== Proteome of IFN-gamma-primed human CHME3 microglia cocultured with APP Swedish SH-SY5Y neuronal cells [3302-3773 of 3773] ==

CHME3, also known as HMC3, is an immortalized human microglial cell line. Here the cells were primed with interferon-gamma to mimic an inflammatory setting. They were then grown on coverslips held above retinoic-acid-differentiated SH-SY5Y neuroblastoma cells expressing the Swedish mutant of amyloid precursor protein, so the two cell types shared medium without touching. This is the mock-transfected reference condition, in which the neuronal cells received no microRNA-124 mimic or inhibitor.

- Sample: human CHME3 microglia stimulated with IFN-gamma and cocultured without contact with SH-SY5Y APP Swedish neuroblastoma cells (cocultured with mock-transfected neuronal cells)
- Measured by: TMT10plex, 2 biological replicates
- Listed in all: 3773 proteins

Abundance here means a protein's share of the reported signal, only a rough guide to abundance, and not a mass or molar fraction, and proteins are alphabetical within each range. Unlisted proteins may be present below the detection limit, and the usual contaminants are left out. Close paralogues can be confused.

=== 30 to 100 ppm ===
A0A096LP26 (Protein LOC102723897); AAAS (Aladin); AAK1 (AP2-associated protein kinase 1); AARS2 (Alanine--tRNA ligase, mitochondrial); ABCC1 (Multidrug resistance-associated protein 1); ABI2 (Abl interactor 2); ACBD5 (Acyl-CoA-binding domain-containing protein 5); ACTR1B (Beta-centractin); ADCK4 (AarF domain-containing protein kinase 4); AGRN (Agrin); ALDH2 (Aldehyde dehydrogenase, mitochondrial); ALDH6A1 (Methylmalonate-semialdehyde/malonate-semialdehyde dehydrogenase [acylating], mitochondrial); ALKBH4 (Alpha-ketoglutarate-dependent dioxygenase alkB homolog 4).
AMDHD2 (N-acetylglucosamine-6-phosphate deacetylase); ANAPC7 (Anaphase-promoting complex subunit 7); AP1S1 (AP-1 complex subunit sigma-1A); APLP2 (Amyloid beta precursor like protein 2); ARF4 (ADP-ribosylation factor 4); ARL8A (ADP-ribosylation factor-like protein 8A); ARL8B (ADP-ribosylation factor-like protein 8B); ATAD5 (ATPase family AAA domain-containing protein 5); ATG16L1 (Autophagy-related protein 16-1); ATG7 (Ubiquitin-like modifier-activating enzyme ATG7); ATP2C1 (Calcium-transporting ATPase); ATP5PO (ATP synthase peripheral stalk subunit OSCP, mitochondrial); ATXN3 (Ataxin-3).
AXL (Tyrosine-protein kinase receptor UFO); AZI2 (5-azacytidine-induced protein 2); BAG5 (BAG family molecular chaperone regulator 5); BAX (Apoptosis regulator BAX); BCAR3 (Breast cancer anti-estrogen resistance protein 3); BCL10 (B-cell lymphoma/leukemia 10); BID (BH3-interacting domain death agonist); BIRC5 (Baculoviral IAP repeat-containing protein 5); BLM (Bloom syndrome protein); BLTP3A (Bridge-like lipid transfer protein family member 3A); BLVRB (Flavin reductase (NADPH)); BNIP3 (BCL2/adenovirus E1B 19 kDa protein-interacting protein 3); BRAP (BRCA1-associated protein).
BRF1 (BRF1 homolog, subunit of RNA polymerase III transcription initiation factor IIIB (S. cerevisiae), isoform CRA_d); C12ORF45 (NOP protein chaperone 1); CAMK2G (Calcium/calmodulin-dependent protein kinase type II subunit gamma); CCDC12 (Coiled-coil domain-containing protein 12); CCDC43 (CCDC43 protein); CCDC97 (Coiled-coil domain-containing protein 97); CCNDBP1 (Cyclin-D1-binding protein 1); CD274 (Programmed cell death 1 ligand 1); CD47 (Leukocyte surface antigen CD47); CDC20 (Cell division cycle protein 20 homolog); CDCA7L (Cell division cycle-associated 7-like protein); CDKN1A (Cyclin-dependent kinase inhibitor 1); CFAP298-TCP10L (CFAP298-TCP10L readthrough).
CHAF1B (Chromatin assembly factor 1 subunit B); CHD1L (Chromodomain-helicase-DNA-binding protein 1-like); CHGB (Secretogranin-1); CIR1 (Corepressor interacting with RBPJ 1); CLCN7 (H(+)/Cl(-) exchange transporter 7); CLPP (ATP-dependent Clp protease proteolytic subunit, mitochondrial); CLUAP1 (Clusterin-associated protein 1); CLUH (Clustered mitochondria protein homolog); CMPK1 (UMP-CMP kinase); CMTM6 (CKLF-like MARVEL transmembrane domain-containing protein 6); COA3 (Cytochrome c oxidase assembly factor 3 homolog, mitochondrial); COMMD3 (Protein COMMD3-BMI1); COQ7 (5-demethoxyubiquinone hydroxylase, mitochondrial).
COX5B (Cytochrome c oxidase subunit 5B, mitochondrial); CSNK1A1 (Casein kinase I isoform alpha); CSNK2A2 (Casein kinase II subunit alpha'); CSTF2 (Cleavage stimulation factor subunit 2); CTBP2 (C-terminal-binding protein 2); CUX1 (Homeobox protein cut-like 1); DAP (Death-associated protein 1); DCUN1D5 (DCN1-like protein); DDHD2 (Triacylglycerol hydrolase DDHD2); DDX10 (Probable ATP-dependent RNA helicase DDX10); DDX47 (Probable ATP-dependent RNA helicase DDX47); DHRS4 (Dehydrogenase/reductase SDR family member 4); DNAJB4 (DnaJ homolog subfamily B member 4).
DNAJC13 (DnaJ homolog subfamily C member 13); DNAJC21 (DnaJ homolog subfamily C member 21); DNMBP (Dynamin-binding protein); DNMT3A (DNA (cytosine-5)-methyltransferase 3A); DOHH (Deoxyhypusine hydroxylase); DPF2 (Zinc finger protein ubi-d4); E9PSI1 (Transmembrane 9 superfamily member); EEF2K (Eukaryotic elongation factor 2 kinase); EIF2AK4 (eIF-2-alpha kinase GCN2); EIF4A2 (Eukaryotic initiation factor 4A-II); ELP4 (Elongation protein 4 homolog (S. cerevisiae), isoform CRA_b); ENO3 (Beta-enolase); EPDR1 (Mammalian ependymin-related protein 1).
ERBB2 (Receptor protein-tyrosine kinase); ERCC2 (TFIIH basal transcription factor complex helicase XPD subunit); ERI1 (3'-5' exoribonuclease 1); ERLEC1 (Endoplasmic reticulum lectin 1); FADS1 (Fatty acid desaturase 1); FAM134C (Protein FAM134C); FAM169A (Soluble lamin-associated protein of 75 kDa); FAM83D (Chromosome 20 open reading frame 129); FANCD2 (Fanconi anemia group D2 protein); FBXO6 (F-box only protein 6); FCHO2 (F-BAR domain only protein 2); FKBP1A (Peptidyl-prolyl cis-trans isomerase FKBP1A); FRG1 (Protein FRG1).
GALNT7 (N-acetylgalactosaminyltransferase 7); GATB (Glutamyl-tRNA(Gln) amidotransferase subunit B, mitochondrial); GET4 (Golgi to ER traffic protein 4 homolog); GHDC (GH3 domain-containing protein); GINS1 (DNA replication complex GINS protein PSF1); GLE1 (mRNA export factor GLE1); GLIPR1 (Glioma pathogenesis-related protein 1); GLIPR2 (Golgi-associated plant pathogenesis-related protein 1); GREM1 (Gremlin-1); GRPEL2 (GrpE protein homolog 2, mitochondrial); GTF2E1 (General transcription factor IIE subunit 1); GTF2F1 (General transcription factor IIF subunit 1); GZF1 (GDNF-inducible zinc finger protein 1).
H3BM21 (Integrin beta); HDAC3 (Histone deacetylase 3); HDAC7 (Histone deacetylase 7); HEATR3 (HEAT repeat-containing protein 3); HEBP2 (Heme-binding protein 2); HPCAL1 (Hippocalcin-like protein 1); HSDL1 (Inactive hydroxysteroid dehydrogenase-like protein 1); IFT52 (Intraflagellar transport protein 52 homolog); IMPA1 (Inositol monophosphatase 1); IMPAD1 (Inositol monophosphatase 3); INPP5K (Inositol polyphosphate 5-phosphatase K); INTS11 (Integrator complex subunit 11); IRF2BPL (Probable E3 ubiquitin-protein ligase IRF2BPL).
IRS1 (Insulin receptor substrate 1); ITGA11 (Integrin alpha-11); ITPK1 (Inositol 1,3,4-triphosphate 5/6 kinase, isoform CRA_c); JMY (Junction-mediating and -regulatory protein); KAT7 (Histone acetyltransferase KAT7); KATNA1 (Katanin p60 ATPase-containing subunit A1); KATNB1 (Katanin p80 WD40 repeat-containing subunit B1); KCTD10 (BTB/POZ domain-containing adapter for CUL3-mediated RhoA degradation protein 3); KDM3A (Lysine-specific demethylase 3A); KIAA1143 (Uncharacterized protein KIAA1143); KIF14 (Kinesin-like protein KIF14); KIF18B (Kinesin-like protein KIF18B); L3HYPDH (Trans-3-hydroxy-L-proline dehydratase).
LCOR (Ligand-dependent corepressor); LDLR (Low-density lipoprotein receptor); LEMD3 (Inner nuclear membrane protein Man1); LRCH1 (Leucine-rich repeat and calponin homology domain-containing protein 1); LTN1 (E3 ubiquitin-protein ligase listerin); LZTS2 (Leucine zipper putative tumor suppressor 2); MAB21L1 (Putative nucleotidyltransferase MAB21L1); MAEA (Macrophage erythroblast attacher); MAFF (Transcription factor MafF); MALT1 (Mucosa-associated lymphoid tissue lymphoma translocation protein 1); MAN1A2 (Mannosyl-oligosaccharide 1,2-alpha-mannosidase IB); MAPK3 (Mitogen-activated protein kinase 3); MAPKAPK2 (MAP kinase-activated protein kinase 2).
MARCHF5 (E3 ubiquitin-protein ligase MARCHF5); MBOAT2 (Membrane-bound glycerophospholipid O-acyltransferase 2); MBTD1 (MBT domain-containing protein 1); MCM3AP (Germinal-center associated nuclear protein); MED6 (Mediator of RNA polymerase II transcription subunit 6); METTL1 (tRNA (guanine-N(7)-)-methyltransferase); METTL14 (N(6)-adenosine-methyltransferase non-catalytic subunit METTL14); METTL15 (12S rRNA N(4)-cytidine methyltransferase METTL15); METTL16 (RNA N(6)-adenosine-methyltransferase METTL16); MFGE8 (Lactadherin); MGAT4B (Alpha-1,3-mannosyl-glycoprotein 4-beta-N-acetylglucosaminyltransferase B); MINK1 (Misshapen-like kinase 1); MOB2 (MOB kinase activator 2).
MPHOSPH6 (M-phase phosphoprotein 6); MRGBP (MRG/MORF4L-binding protein); MRPS12 (Small ribosomal subunit protein uS12m); MTA3 (Metastasis-associated protein MTA3); MTCH1 (Mitochondrial carrier homolog 1); MTCL2 (Microtubule cross-linking factor 2); MTMR9 (Myotubularin-related protein 9); MYL12A (Myosin regulatory light chain 12A); MYO1E (Unconventional myosin-Ie); NACA (Nascent polypeptide-associated complex subunit alpha, muscle-specific form); NAGA (Alpha-N-acetylgalactosaminidase); NAXD (ATP-dependent (S)-NAD(P)H-hydrate dehydratase); NCEH1 (Neutral cholesterol ester hydrolase 1).
NCOA4 (Nuclear receptor coactivator 4); NDUFC2 (NADH dehydrogenase [ubiquinone] 1 subunit C2); NDUFV3 (NADH dehydrogenase [ubiquinone] flavoprotein 3, mitochondrial); NEDD4 (E3 ubiquitin-protein ligase NEDD4); NFKB1 (Nuclear factor NF-kappa-B p105 subunit); NIFK (MKI67 FHA domain-interacting nucleolar phosphoprotein); NLE1 (Notchless protein homolog 1); NLRX1 (NLR family member X1); NMD3 (60S ribosomal export protein NMD3); NR2F2 (COUP transcription factor 2); NSDHL (Sterol-4-alpha-carboxylate 3-dehydrogenase, decarboxylating); NSUN5 (28S rRNA (cytosine-C(5))-methyltransferase); NT5E (5'-nucleotidase).
NUDT12 (Peroxisomal NADH pyrophosphatase NUDT12); NUDT5 (ADP-sugar pyrophosphatase); NUFIP2 (FMR1-interacting protein NUFIP2); NVL (Nuclear valosin-containing protein-like); OBI1 (ORC ubiquitin ligase 1); OCLN (Occludin); OLFML3 (Olfactomedin-like protein 3); OSBPL3 (Oxysterol-binding protein-related protein 3); OTUB1 (Ubiquitin thioesterase OTUB1); PAAF1 (Proteasomal ATPase-associated factor 1); PAPSS2 (Bifunctional 3'-phosphoadenosine 5'-phosphosulfate synthase 2); PARN (Poly(A)-specific ribonuclease PARN); PARP12 (Protein mono-ADP-ribosyltransferase PARP12).
PARP9 (Protein mono-ADP-ribosyltransferase PARP9); PAXBP1 (PAX3- and PAX7-binding protein 1); PCDHGC3 (Protocadherin gamma-C3); PCIF1 (mRNA (2'-O-methyladenosine-N(6)-)-methyltransferase); PDCD6 (Programmed cell death protein 6); PDE4DIP (Myomegalin); PDGFRB (Platelet-derived growth factor receptor beta); PEX5 (Peroxisomal targeting signal 1 receptor); PGP (Glycerol-3-phosphate phosphatase); PHF10 (PHD finger protein 10); PHKB (Phosphorylase b kinase regulatory subunit beta); PHLDB2 (Pleckstrin homology-like domain family B member 2); PIK3R1 (Phosphatidylinositol 3-kinase regulatory subunit alpha).
PKP2 (Plakophilin-2); PLBD2 (Putative phospholipase B-like 2); PLEKHO2 (Pleckstrin homology domain-containing family O member 2); PLGRKT (Plasminogen receptor (KT)); PNKD (Probable thioesterase PNKD); PNPO (Pyridoxine-5'-phosphate oxidase); PODXL (Podocalyxin); POLE (DNA polymerase); POM121C (Nuclear envelope pore membrane protein POM 121C); POP4 (Ribonuclease P protein subunit p29); PPA2 (Inorganic pyrophosphatase 2, mitochondrial); PPFIBP1 (Liprin-beta-1); PPP1CC (Serine/threonine-protein phosphatase).
PPP1R2 (Protein phosphatase inhibitor 2); PPP1R21 (Protein phosphatase 1 regulatory subunit 21); PPP2R2D (Serine/threonine-protein phosphatase 2A 55 kDa regulatory subunit B delta isoform); PPP2R3A (Serine/threonine-protein phosphatase 2A regulatory subunit B'' subunit alpha); PPP2R4 (Serine/threonine-protein phosphatase 2A activator); PRAF2 (PRA1 family protein 2); PRNP (Major prion protein); PRORP (Mitochondrial ribonuclease P catalytic subunit); PRPS2 (Ribose-phosphate pyrophosphokinase 2); PRR36 (Proline-rich protein 36); PRRC2B (Protein PRRC2B); PTPN9 (Tyrosine-protein phosphatase non-receptor type 9); PUS7 (Pseudouridylate synthase 7 homolog).
QPCTL (Glutaminyl-peptide cyclotransferase-like protein); RAB13 (Ras-related protein Rab-13); RAB23 (Ras-related protein Rab-23); RAB5A (Ras-related protein Rab-5A); RAB6A (Ras-related protein Rab-6A); RANBP10 (Ran-binding protein 10); RANBP6 (Ran-binding protein 6); RANBP9 (Ran-binding protein 9); RAPH1 (Ras-associated and pleckstrin homology domains-containing protein 1); RB1CC1 (RB1-inducible coiled-coil protein 1); RBL1 (Retinoblastoma-like protein 1); RBM45 (RNA-binding protein 45); RBM5 (RNA-binding protein 5).
RER1 (Protein RER1); REXO4 (RNA exonuclease 4); RMDN1 (Regulator of microtubule dynamics protein 1); RNF113A (E3 ubiquitin-protein ligase RNF113A); RNF14 (E3 ubiquitin-protein ligase RNF14); RNF2 (E3 ubiquitin-protein ligase RING2); RNF31 (E3 ubiquitin-protein ligase RNF31); RP2 (Protein XRP2); RP9 (Retinitis pigmentosa 9 protein); RPA2 (Replication protein A 32 kDa subunit); RPE (Ribulose-phosphate 3-epimerase); RPL22 (60S ribosomal protein L22); RPS19BP1 (Active regulator of SIRT1).
RPUSD2 (Pseudouridylate synthase RPUSD2); RRAGB (Ras-related GTP-binding protein B); RRAGC (Ras-related GTP-binding protein C); RRM2B (Ribonucleoside-diphosphate reductase subunit M2 B); RSRC2 (Arginine/serine-rich coiled-coil protein 2); RUFY2 (RUN and FYVE domain-containing protein 2); SAR1B (GTP-binding protein SAR1b); SARS2 (Serine--tRNA ligase, mitochondrial); SCHIP1 (Schwannomin-interacting protein 1); SCML2 (Sex comb on midleg-like protein 2); SEC24B (Protein transport protein Sec24B); SELK (Selenoprotein K); SERINC1 (Serine incorporator 1).
SETD3 (Actin-histidine N-methyltransferase); SHFL (Shiftless antiviral inhibitor of ribosomal frameshifting protein); SHTN1 (Shootin-1); SKA2 (Spindle and kinetochore-associated protein 2); SLAIN2 (SLAIN motif-containing protein 2); SLC16A7 (Monocarboxylate transporter 2); SLC25A22 (Mitochondrial glutamate carrier 1); SMARCD1 (SWI/SNF-related matrix-associated actin-dependent regulator of chromatin subfamily D member 1); SMYD2 (N-lysine methyltransferase SMYD2); SMYD4 (Protein-lysine N-methyltransferase SMYD4); SNX4 (Sorting nexin-4); SOGA3 (Protein SOGA3); SOWAHC (Ankyrin repeat domain-containing protein SOWAHC).
SP140L (Nuclear body protein SP140-like protein); SPDL1 (Protein Spindly); SPEN (Msx2-interacting protein); SPRYD7 (SPRY domain-containing protein 7); SRSF12 (Serine/arginine-rich splicing factor 12); STIM1 (STIM1L); STK3 (Serine/threonine-protein kinase 3); STOML2 (Stomatin-like protein 2, mitochondrial); STX2 (Syntaxin-2); STX6 (Syntaxin-6); SUMF2 (Sulfatase-modifying factor 2); TAB1 (TGF-beta-activated kinase 1 and MAP3K7-binding protein 1); TAOK1 (Serine/threonine-protein kinase TAO1).
TCEAL4 (Transcription elongation factor A protein-like 4); TCF25 (Transcription factor 25); TDP2 (Tyrosyl-DNA phosphodiesterase 2); TGFB1 (Transforming growth factor beta-1 proprotein); THADA (tRNA (32-2'-O)-methyltransferase regulator THADA); THOC3 (THO complex subunit 3); TMEM30A (Cell cycle control protein 50A); TMX3 (Protein disulfide-isomerase TMX3); TNFAIP8 (Tumor necrosis factor alpha-induced protein 8); TNRC11 (Mediator of RNA polymerase II transcription subunit 12); TOM1L2 (TOM1-like protein 2); TOR1A (Torsin-1A); TOR1B (Torsin-1B).
TRIM32 (E3 ubiquitin-protein ligase TRIM32); TRIM5 (Tripartite motif-containing protein 5); TSEN54 (tRNA-splicing endonuclease subunit Sen54); TSG101 (Tumor susceptibility gene 101 protein); TSPAN6 (Tetraspanin-6); TSPYL5 (Testis-specific Y-encoded-like protein 5); TSSC4 (U5 small nuclear ribonucleoprotein TSSC4); TUBGCP5 (Gamma-tubulin complex component); UBE2F (NEDD8-conjugating enzyme UBE2F); UBE2G1 (Ubiquitin-conjugating enzyme E2 G1); UBE2O ((E3-independent) E2 ubiquitin-conjugating enzyme); UBL7 (Ubiquitin-like protein 7); UCK2 (Uridine-cytidine kinase 2).
UNC119B (Protein unc-119 homolog B); UPF3B (Regulator of nonsense transcripts 3B); UPP1 (Uridine phosphorylase 1); USP24 (Ubiquitin carboxyl-terminal hydrolase 24); VARS2 (Valine--tRNA ligase, mitochondrial); VPS26A (Vacuolar protein sorting-associated protein 26A); VPS36 (Vacuolar protein-sorting-associated protein 36); VWA8 (von Willebrand factor A domain-containing protein 8); WBP4 (WW domain-binding protein 4); WDR74 (WD repeat-containing protein 74); WRB (Tail-anchored protein insertion receptor WRB); ZC3H4 (Zinc finger CCCH domain-containing protein 4); ZDHHC5 (Palmitoyltransferase ZDHHC5).
ZFHX4 (Zinc finger homeobox protein 4); ZMYM4 (Zinc finger MYM-type protein 4); ZNFX1 (NFX1-type zinc finger-containing protein 1); ZNHIT2 (Zinc finger HIT domain-containing protein 2); ZZEF1 (Zinc finger ZZ-type and EF-hand domain-containing protein 1).

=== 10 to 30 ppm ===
A0A087WZ62 (Mannosyltransferase); AEBP1 (Adipocyte enhancer-binding protein 1); AJUBA (LIM domain-containing protein ajuba); ANAPC5 (Anaphase-promoting complex subunit 5); ANKRD13A (Ankyrin repeat domain-containing protein 13A); AP1S2 (AP-1 complex subunit sigma-2); APP (Amyloid beta A4 protein); ASNA1; BAG3 (BAG family molecular chaperone regulator 3); BRI3BP (BRI3-binding protein); BRWD1 (Bromodomain and WD repeat-containing protein 1); C7ORF50 (Cholesin); CALCOCO1 (Calcium-binding and coiled-coil domain-containing protein 1); CAP2 (Adenylyl cyclase-associated protein); CASP7 (Caspase-7); CDC23 (Cell division cycle protein 23 homolog); CDC42EP4 (Cdc42 effector protein 4); CEP41 (Centrosomal protein of 41 kDa); CGN (Cingulin); CLEC3B (Tetranectin); CLNS1A (Methylosome subunit pICln); CPOX (Oxygen-dependent coproporphyrinogen-III oxidase, mitochondrial); CSNK1E (Casein kinase I isoform epsilon); CTCF (Transcriptional repressor CTCF); CTDSPL2 (CTD small phosphatase-like protein 2); CYP2S1 (Cytochrome P450 2S1).
EFEMP1 (EGF-containing fibulin-like extracellular matrix protein 1); EIF2B4 (Translation initiation factor eIF-2B subunit delta); ELL (RNA polymerase II elongation factor ELL); EMC4 (ER membrane protein complex subunit 4); EPSTI1 (Epithelial-stromal interaction protein 1); EWSR1 (RNA-binding protein EWS); EXOSC4 (Exosome complex component RRP41); FAM120B (Constitutive coactivator of peroxisome proliferator-activated receptor gamma); FASTKD2 (FAST kinase domain-containing protein 2, mitochondrial); FHIP2A (FHF complex subunit HOOK interacting protein 2A); FOXP1 (Forkhead box protein P1); GOLGA1 (Golgin subfamily A member 1); GTF2H1 (General transcription factor IIH subunit 1); HEATR6 (HEAT repeat-containing protein 6); IFIH1 (Interferon-induced helicase C domain-containing protein 1); INTS6 (Integrator complex subunit 6); JUN (Transcription factor Jun); MAP2 (Microtubule-associated protein 2); MAP2K3 (Dual specificity mitogen-activated protein kinase kinase 3); MARCKSL1 (MARCKS-related protein); METAP1 (Methionine aminopeptidase 1); MGAT2 (Alpha-1,6-mannosyl-glycoprotein 2-beta-N-acetylglucosaminyltransferase); MRFAP1L2 (MORF4 family associated protein 1 like 2); NADSYN1 (Glutamine-dependent NAD(+) synthetase); NCK2 (Cytoplasmic protein NCK2); NDUFA12 (NADH dehydrogenase [ubiquinone] 1 alpha subcomplex subunit 12).
NELFCD (Negative elongation factor C/D); NOP9 (Nucleolar protein 9); NUMB (Protein numb homolog); OTUD5 (OTU domain-containing protein 5); PAWR (PRKC apoptosis WT1 regulator protein); PEX14 (Peroxisomal membrane protein PEX14); PFDN4 (Prefoldin subunit 4); PGM2L1 (Glucose 1,6-bisphosphate synthase); PHKG2 (Phosphorylase b kinase gamma catalytic chain, liver/testis isoform); PMF1 (Polyamine-modulated factor 1); POLR1F (DNA-directed RNA polymerase I subunit RPA43); POLR2H (DNA-directed RNA polymerases I, II, and III subunit RPABC3); POLRMT (DNA-directed RNA polymerase, mitochondrial); PPIE (Peptidyl-prolyl cis-trans isomerase); PPP1R12C (Protein phosphatase 1 regulatory subunit 12C); PPP2R5E (Serine/threonine-protein phosphatase 2A 56 kDa regulatory subunit epsilon isoform); PPT1 (Palmitoyl-protein thioesterase 1); PRRC2A (Protein PRRC2A); PTDSS2 (Phosphatidylserine synthase 2); PTK2 (Focal adhesion kinase 1); PTPN13 (Tyrosine-protein phosphatase non-receptor type 13); PTRH2 (Peptidyl-tRNA hydrolase 2, mitochondrial); PVR (Poliovirus receptor); RCOR1 (REST corepressor 1); RECQL5 (ATP-dependent DNA helicase Q5); RPAP2 (Putative RNA polymerase II subunit B1 CTD phosphatase RPAP2).
RPLP2 (Large ribosomal subunit protein P2); RPS15 (40S ribosomal protein S15); SAC3D1 (SAC3 domain-containing protein 1); SDC1 (Syndecan-1); SIPA1 (Signal-induced proliferation-associated protein 1); SLC39A14 (Metal cation symporter ZIP14); SLC9A6 (Sodium/hydrogen exchanger 6); SMAD5 (Mothers against decapentaplegic homolog 5); SPNS1 (Protein spinster homolog 1); SQOR (Sulfide:quinone oxidoreductase, mitochondrial); SRR (Serine racemase); SYNJ1 (Synaptojanin-1); TACO1 (Translational activator of cytochrome c oxidase 1); TAF4 (Transcription initiation factor TFIID subunit 4); TAOK3 (Serine/threonine-protein kinase TAO3); TBC1D2B (TBC1 domain family member 2B); TCEB1 (Transcription elongation factor B polypeptide 1); THOC6 (THO complex subunit 6); TIMM29 (Mitochondrial import inner membrane translocase subunit Tim29); TIPIN (TIMELESS-interacting protein); TMEM106B (Transmembrane protein 106B); TSEN2 (tRNA-splicing endonuclease subunit Sen2); TTC21B (Tetratricopeptide repeat protein 21B); UBAC1 (Ubiquitin-associated domain-containing protein 1); UBAP2 (Ubiquitin-associated protein 2); UBE2V2 (Ubiquitin-conjugating enzyme E2 variant 2).
UBQLN1 (Ubiquilin-1); UPRT (Uncharacterized protein); USP25 (Ubiquitin carboxyl-terminal hydrolase 25); VAMP3 (Vesicle-associated membrane protein 3); VDAC3 (Non-selective voltage-gated ion channel VDAC3); VPS28 (Vacuolar protein sorting-associated protein 28 homolog); WDR13 (WD repeat-containing protein 13); WDR77 (Methylosome protein WDR77); WDR81 (WD repeat-containing protein 81); XPR1 (Solute carrier family 53 member 1); ZNF207 (BUB3-interacting and GLEBS motif-containing protein ZNF207).

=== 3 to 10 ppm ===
CHURC1 (Protein Churchill).